== Monosome-fraction proteins of 48 h imbibed Arabidopsis thaliana Cvi-0 and Col-0 seeds [1-138 of 1938] ==

After-ripened seeds of the readily germinating Col-0 accession and the deeply dormant Cvi-0 accession were imbibed for 48 h. Seed extracts were separated on sucrose gradients and the monosome fraction was analysed by label-free proteomics. By 48 h Col-0 seeds are germinating, while Cvi-0 seeds largely remain dormant, so this comparison contrasts seeds in different physiological states as well as different genetic backgrounds.

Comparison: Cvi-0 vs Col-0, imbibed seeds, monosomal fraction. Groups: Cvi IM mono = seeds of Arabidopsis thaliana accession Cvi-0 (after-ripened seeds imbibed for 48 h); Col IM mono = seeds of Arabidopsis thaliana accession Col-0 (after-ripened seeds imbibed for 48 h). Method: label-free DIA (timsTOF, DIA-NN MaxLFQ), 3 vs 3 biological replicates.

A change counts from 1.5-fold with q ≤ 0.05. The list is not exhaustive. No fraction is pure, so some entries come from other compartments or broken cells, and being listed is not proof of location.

Of 5272 proteins compared, 943 were higher and 995 lower in “Cvi IM mono” than in “Col IM mono”.

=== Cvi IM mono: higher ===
{"gene": "At3g04200", "protein": "Germin-like protein subfamily 1 member 6", "fold": "120×", "consistent replicates": "3/3"}
{"gene": "EM1", "protein": "Em-like protein GEA1", "fold": "52×", "consistent replicates": "3/3"}
{"gene": "At4g25580", "protein": "At4g25580/M7J2_50", "fold": "40×", "consistent replicates": "3/3"}
{"gene": "HIPP27", "protein": "Heavy metal-associated isoprenylated plant protein 27", "fold": "31×", "consistent replicates": "3/3"}
{"gene": "At1g19540", "protein": "At1g19540", "fold": "30×", "consistent replicates": "3/3"}
{"gene": "LEA25", "protein": "Late embryogenesis abundant domain-containing protein / LEA domain-containing protein", "fold": "27×", "consistent replicates": "3/3"}
{"gene": "At1g27990", "protein": "AT1G27990 protein", "fold": "24×", "consistent replicates": "3/3"}
{"gene": "XERO1", "protein": "Dehydrin Xero 1", "fold": "23×", "consistent replicates": "3/3"}
{"gene": "RAB28", "protein": "Late embryogenesis abundant protein 31", "fold": "22×", "consistent replicates": "3/3"}
{"gene": "At1g62060", "protein": "UPF0540 protein At1g62060", "fold": "20×", "consistent replicates": "3/3"}
{"gene": "TSPO", "protein": "Translocator protein homolog", "fold": "20×", "consistent replicates": "3/3"}
{"gene": "At2g34740", "protein": "Probable protein phosphatase 2C 28", "fold": "19×", "consistent replicates": "3/3"}
{"gene": "UNE2", "protein": "At1g78130", "fold": "18×", "consistent replicates": "3/3"}
{"gene": "HSP70-5", "protein": "Heat shock 70 kDa protein 5", "fold": "18×", "consistent replicates": "3/3"}
{"gene": "At5g24970", "protein": "Protein kinase superfamily protein", "fold": "18×", "consistent replicates": "3/3"}
{"gene": "CYP71B14", "protein": "Cytochrome P450 71B14", "fold": "17×", "consistent replicates": "3/3"}
{"gene": "ECP31", "protein": "Late embryogenesis abundant protein 32", "fold": "16×", "consistent replicates": "3/3"}
{"gene": "PIMT2", "protein": "Protein-L-isoaspartate O-methyltransferase 2", "fold": "16×", "consistent replicates": "3/3"}
{"gene": "T22K18.16", "protein": "AT3g10020/T22K18_16", "fold": "16×", "consistent replicates": "3/3"}
{"gene": "LEA14", "protein": "Probable desiccation-related protein LEA14", "fold": "15×", "consistent replicates": "3/3"}
{"gene": "HSP26.5", "protein": "26.5 kDa heat shock protein, mitochondrial", "fold": "15×", "consistent replicates": "3/3"}
{"gene": "At4g13180", "protein": "AT4g13180/F17N18_70", "fold": "14×", "consistent replicates": "3/3"}
{"gene": "NIT2", "protein": "Nitrilase 2", "fold": "14×", "consistent replicates": "3/3"}
{"gene": "At2g21720", "protein": "ArgH (DUF639)", "fold": "14×", "consistent replicates": "3/3"}
{"gene": "LTI65", "protein": "Low-temperature-induced 65 kDa protein", "fold": "14×", "consistent replicates": "3/3"}
{"gene": "CYP84A1", "protein": "Cytochrome P450 84A1", "fold": "13×", "consistent replicates": "3/3"}
{"gene": "XTH25", "protein": "Probable xyloglucan endotransglucosylase/hydrolase protein 25", "fold": "13×", "consistent replicates": "3/3"}
{"gene": "NAT5", "protein": "Nucleobase-ascorbate transporter 5", "fold": "13×", "consistent replicates": "3/3"}
{"gene": "At1g15230", "protein": "At1g15230/F9L1_18", "fold": "13×", "consistent replicates": "3/3"}
{"gene": "CUAO", "protein": "Amine oxidase", "fold": "12×", "consistent replicates": "3/3"}
{"gene": "LDIP", "protein": "Voltage-dependent L-type calcium channel subunit", "fold": "12×", "consistent replicates": "3/3"}
{"gene": "CHI1", "protein": "Chalcone--flavanone isomerase 1", "fold": "11×", "consistent replicates": "3/3"}
{"gene": "At1g60730", "protein": "Probable aldo-keto reductase 5", "fold": "11×", "consistent replicates": "3/3"}
{"gene": "ABCC14", "protein": "ABC transporter C family member 14", "fold": "11×", "consistent replicates": "3/3"}
{"gene": "HVA22B", "protein": "HVA22-like protein b", "fold": "11×", "consistent replicates": "3/3"}
{"gene": "SCPL19", "protein": "Serine carboxypeptidase-like 19", "fold": "11×", "consistent replicates": "3/3"}
{"gene": "MLP31", "protein": "MLP-like protein 31", "fold": "11×", "consistent replicates": "3/3"}
{"gene": "DOG1", "protein": "Protein DELAY OF GERMINATION 1", "fold": "11×", "consistent replicates": "3/3"}
{"gene": "At5g01670", "protein": "NAD(P)-linked oxidoreductase superfamily protein", "fold": "11×", "consistent replicates": "3/3"}
{"gene": "GLYI8", "protein": "Expressed protein", "fold": "10×", "consistent replicates": "3/3"}
{"gene": "OL3", "protein": "Oleosin 14.9 kDa", "fold": "10×", "consistent replicates": "3/3"}
{"gene": "At1g21680", "protein": "DPP6 N-terminal domain-like protein", "fold": "10×", "consistent replicates": "3/3"}
{"gene": "At3g53040", "protein": "Late embryogenesis abundant protein At3g53040", "fold": "10×", "consistent replicates": "3/3"}
{"gene": "At3g26140", "protein": "Cellulase (Glycosyl hydrolase family 5) protein", "fold": "9.8×", "consistent replicates": "3/3"}
{"gene": "PCAP1", "protein": "Plasma membrane-associated cation-binding protein 1", "fold": "9.8×", "consistent replicates": "3/3"}
{"gene": "At1g72100", "protein": "Late embryogenesis abundant domain-containing protein / LEA domain-containing protein", "fold": "9.7×", "consistent replicates": "3/3"}
{"gene": "CYP75B1", "protein": "Flavonoid 3'-monooxygenase", "fold": "9.7×", "consistent replicates": "3/3"}
{"gene": "CYP714A1", "protein": "Cytochrome P450 714A1", "fold": "9.7×", "consistent replicates": "3/3"}
{"gene": "At1g18180", "protein": "3-oxo-5-alpha-steroid 4-dehydrogenase (DUF1295)", "fold": "9.6×", "consistent replicates": "3/3"}
{"gene": "HSP23.6", "protein": "23.6 kDa heat shock protein, mitochondrial", "fold": "9.5×", "consistent replicates": "3/3"}
{"gene": "OBAP1B", "protein": "Oil body-associated protein 1B", "fold": "9.3×", "consistent replicates": "3/3"}
{"gene": "DHNAT2", "protein": "1,4-dihydroxy-2-naphthoyl-CoA thioesterase 2", "fold": "9.3×", "consistent replicates": "3/3"}
{"gene": "CAR6", "protein": "Protein C2-DOMAIN ABA-RELATED 6", "fold": "9.3×", "consistent replicates": "3/3"}
{"gene": "OBAP2C", "protein": "Oil body-associated protein 2C", "fold": "9.3×", "consistent replicates": "3/3"}
{"gene": "OBAP2B", "protein": "Oil body-associated protein 2B", "fold": "9.2×", "consistent replicates": "3/3"}

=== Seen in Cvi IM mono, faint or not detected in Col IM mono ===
{"gene": "At2g05580", "name": "Glycine-rich protein family", "replicates detected": "3/3"}
{"gene": "At1g48750", "name": "Bifunctional inhibitor/lipid-transfer protein/seed storage 2S albumin superfamily protein", "replicates detected": "3/3"}
{"gene": "DL3675W", "name": "At4g15260", "replicates detected": "3/3"}
{"gene": "At5g54000", "name": "2-oxoglutarate (2OG) and Fe(II)-dependent oxygenase superfamily protein", "replicates detected": "3/3"}
{"gene": "ASN1", "name": "Asparagine synthetase [glutamine-hydrolyzing] 1", "replicates detected": "3/3"}
{"gene": "RDL4", "name": "Probable cysteine protease RDL4", "replicates detected": "3/3"}
{"gene": "ARD3", "name": "Acireductone dioxygenase 3", "replicates detected": "3/3"}
{"gene": "At5g53270/At5g53260", "name": "Late embryogenesis abundant protein 50", "replicates detected": "3/3"}
{"gene": "HMT3", "name": "Homocysteine S-methyltransferase 3", "replicates detected": "3/3"}
{"gene": "CYP71A15", "name": "Cytochrome P450 71A15", "replicates detected": "3/3"}
{"gene": "BGAL2", "name": "Beta-galactosidase 2", "replicates detected": "3/3"}
{"gene": "TOM2AH1", "name": "Tetraspanin-20", "replicates detected": "3/3"}
{"gene": "MUA22.12", "name": "Major facilitator superfamily protein", "replicates detected": "3/3"}
{"gene": "CYP71B17", "name": "Cytochrome P450 71B17", "replicates detected": "3/3"}
{"gene": "NDA1", "name": "Internal alternative NAD(P)H-ubiquinone oxidoreductase A1, mitochondrial", "replicates detected": "3/3"}
{"gene": "At3g17640", "name": "Leucine-rich repeat (LRR) family protein", "replicates detected": "3/3"}
{"gene": "At1g73020", "name": "Anoctamin-like protein At1g73020", "replicates detected": "3/3"}
{"gene": "At1g48430", "name": "Dihydroxyacetone kinase", "replicates detected": "3/3"}
{"gene": "PLT6", "name": "Probable polyol transporter 6", "replicates detected": "3/3"}
{"gene": "F19K23.16", "name": "At1g62225", "replicates detected": "3/3"}
{"gene": "At1g12130", "name": "Flavin-containing monooxygenase FMO GS-OX-like 6", "replicates detected": "3/3"}
{"gene": "AHG1", "name": "Probable protein phosphatase 2C 75", "replicates detected": "3/3"}
{"gene": "F20M13.200", "name": "Choline transporter-like protein", "replicates detected": "3/3"}
{"gene": "DTX33", "name": "Protein DETOXIFICATION 33", "replicates detected": "3/3"}
{"gene": "FKBP20-1", "name": "Peptidyl-prolyl cis-trans isomerase FKBP20-1", "replicates detected": "3/3"}
{"gene": "MES9", "name": "Methylesterase 9", "replicates detected": "3/3"}
{"gene": "MTPC3", "name": "Putative metal tolerance protein C3", "replicates detected": "3/3"}

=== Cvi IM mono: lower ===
{"symbol": "rpl20", "protein name": "Large ribosomal subunit protein bL20c", "fold": "60×", "consistent replicates": "3/3"}
{"symbol": "CFM4", "protein name": "At4g39040", "fold": "38×", "consistent replicates": "2/2"}
{"symbol": "RPS13", "protein name": "Small ribosomal subunit protein uS13c", "fold": "38×", "consistent replicates": "2/2"}
{"symbol": "SCPL44", "protein name": "Serine carboxypeptidase-like 44", "fold": "37×", "consistent replicates": "2/2"}
{"symbol": "SBP3", "protein name": "Selenium-binding protein 3", "fold": "34×", "consistent replicates": "3/3"}
{"symbol": "rps11", "protein name": "Small ribosomal subunit protein uS11c", "fold": "34×", "consistent replicates": "3/3"}
{"symbol": "BXL2", "protein name": "Probable beta-D-xylosidase 2", "fold": "34×", "consistent replicates": "3/3"}
{"symbol": "NOP2A", "protein name": "25S rRNA (cytosine-C(5))-methyltransferase NOP2A", "fold": "34×", "consistent replicates": "2/2"}
{"symbol": "RPL13AC", "protein name": "Large ribosomal subunit protein uL13x", "fold": "33×", "consistent replicates": "3/3"}
{"symbol": "JAL34", "protein name": "Jacalin-related lectin 34", "fold": "32×", "consistent replicates": "3/3"}
{"symbol": "GLL22", "protein name": "GDSL esterase/lipase 22", "fold": "30×", "consistent replicates": "2/2"}
{"symbol": "ECT3", "protein name": "YTH domain-containing protein ECT3", "fold": "30×", "consistent replicates": "2/2"}
{"symbol": "WDR12", "protein name": "Ribosome biogenesis protein WDR12 homolog", "fold": "28×", "consistent replicates": "3/3"}
{"symbol": "At1g50920", "protein name": "Nucleolar GTP-binding protein 1", "fold": "27×", "consistent replicates": "3/3"}
{"symbol": "UGD4", "protein name": "UDP-glucose 6-dehydrogenase 4", "fold": "27×", "consistent replicates": "2/2"}
{"symbol": "CAD9", "protein name": "Probable cinnamyl alcohol dehydrogenase 9", "fold": "24×", "consistent replicates": "2/2"}
{"symbol": "At5g27670", "protein name": "Probable histone H2A.5", "fold": "24×", "consistent replicates": "3/3"}
{"symbol": "RPS20", "protein name": "Small ribosomal subunit protein bS20c", "fold": "23×", "consistent replicates": "2/2"}
{"symbol": "rps7-A", "protein name": "Small ribosomal subunit protein uS7cz/uS7cy", "fold": "22×", "consistent replicates": "3/3"}
{"symbol": "CESA3", "protein name": "Cellulose synthase A catalytic subunit 3 [UDP-forming]", "fold": "22×", "consistent replicates": "2/2"}
{"symbol": "rps2", "protein name": "Small ribosomal subunit protein uS2c", "fold": "22×", "consistent replicates": "3/3"}
{"symbol": "At2g34840/At1g30630", "protein name": "Coatomer subunit epsilon-2", "fold": "21×", "consistent replicates": "3/3"}
{"symbol": "UCH1", "protein name": "Ubiquitin carboxyl-terminal hydrolase", "fold": "21×", "consistent replicates": "2/2"}
{"symbol": "TK1B", "protein name": "Thymidine kinase b", "fold": "21×", "consistent replicates": "2/2"}
{"symbol": "At3g20370", "protein name": "AT3g20370/MQC12_13", "fold": "21×", "consistent replicates": "2/2"}
{"symbol": "rps8", "protein name": "Small ribosomal subunit protein uS8c", "fold": "20×", "consistent replicates": "3/3"}
{"symbol": "BGLU23", "protein name": "Beta-glucosidase 23", "fold": "20×", "consistent replicates": "3/3"}
{"symbol": "RPS8A", "protein name": "Small ribosomal subunit protein eS8z", "fold": "19×", "consistent replicates": "3/3"}
{"symbol": "TUBB5", "protein name": "Tubulin beta-5 chain", "fold": "19×", "consistent replicates": "3/3"}
{"symbol": "RPS11B/RPS11A/RPS11C", "protein name": "Small ribosomal subunit protein uS17y", "fold": "19×", "consistent replicates": "3/3"}
{"symbol": "REC1", "protein name": "Protein REDUCED CHLOROPLAST COVERAGE 1", "fold": "18×", "consistent replicates": "3/3"}
{"symbol": "At1g64880", "protein name": "At1g64880", "fold": "18×", "consistent replicates": "2/2"}
{"symbol": "RPP2C", "protein name": "Large ribosomal subunit protein P2x", "fold": "18×", "consistent replicates": "2/2"}
{"symbol": "RAP", "protein name": "RAP domain-containing protein, chloroplastic", "fold": "18×", "consistent replicates": "2/2"}
{"symbol": "At5g14910", "protein name": "AT5g14910/F2G14_30", "fold": "17×", "consistent replicates": "3/3"}
{"symbol": "ML3", "protein name": "MD-2-related lipid-recognition protein 3", "fold": "17×", "consistent replicates": "3/3"}
{"symbol": "CSLD2/CSLD3", "protein name": "Cellulose synthase-like protein D2", "fold": "17×", "consistent replicates": "2/2"}
{"symbol": "matK", "protein name": "Maturase K", "fold": "17×", "consistent replicates": "2/2"}
{"symbol": "rps3", "protein name": "Small ribosomal subunit protein uS3c", "fold": "16×", "consistent replicates": "3/3"}
{"symbol": "At1g52360", "protein name": "Coatomer subunit beta'-2", "fold": "16×", "consistent replicates": "3/3"}
{"symbol": "VHA-G1", "protein name": "V-type proton ATPase subunit G1", "fold": "16×", "consistent replicates": "3/3"}
{"symbol": "AGP31", "protein name": "Non-classical arabinogalactan protein 31", "fold": "15×", "consistent replicates": "3/3"}
{"symbol": "At2g42710", "protein name": "Large ribosomal subunit protein uL1c", "fold": "15×", "consistent replicates": "3/3"}
{"symbol": "RPS10A", "protein name": "Small ribosomal subunit protein eS10z", "fold": "15×", "consistent replicates": "3/3"}
{"symbol": "rps15", "protein name": "Small ribosomal subunit protein uS15c", "fold": "15×", "consistent replicates": "3/3"}
{"symbol": "PER69", "protein name": "Peroxidase 69", "fold": "15×", "consistent replicates": "3/3"}
{"symbol": "RPP2D", "protein name": "Large ribosomal subunit protein P2w", "fold": "15×", "consistent replicates": "3/3"}
{"symbol": "RPS30A", "protein name": "Small ribosomal subunit protein eS30z/eS30y/eS30x", "fold": "14×", "consistent replicates": "3/3"}
{"symbol": "BDX", "protein name": "Protein BIIDXI", "fold": "14×", "consistent replicates": "3/3"}
{"symbol": "T32M21_200", "protein name": "AT5g04600/T32M21_200", "fold": "14×", "consistent replicates": "3/3"}
{"symbol": "RPS25B/RPS25E", "protein name": "Small ribosomal subunit protein eS25y", "fold": "14×", "consistent replicates": "3/3"}
{"symbol": "BGLU21", "protein name": "Beta-glucosidase 21", "fold": "14×", "consistent replicates": "3/3"}
{"symbol": "RRP5", "protein name": "rRNA biogenesis protein RRP5", "fold": "14×", "consistent replicates": "3/3"}
{"symbol": "At2g37990", "protein name": "Ribosome biogenesis regulatory protein homolog", "fold": "14×", "consistent replicates": "3/3"}
{"symbol": "At3g24040", "protein name": "Core-2/I-branching beta-1,6-N-acetylglucosaminyltransferase family protein", "fold": "14×", "consistent replicates": "2/2"}
{"symbol": "At1g79990", "protein name": "Coatomer subunit beta'-1", "fold": "13×", "consistent replicates": "3/3"}

Cvi-0 retains much higher levels of seed maturation and desiccation proteins, including Em-like GEA1, the dehydrin XERO1, several LEA proteins and HSP70-5. Col-0 has more ribosome biogenesis factors such as NOP2A, WDR12 and nucleolar GTP-binding protein 1, as well as plastid ribosomal proteins and cellulose synthase CESA3, which fits active growth. Sequences were matched to the Col-0 reference, which can lower detection of polymorphic proteins in Cvi-0.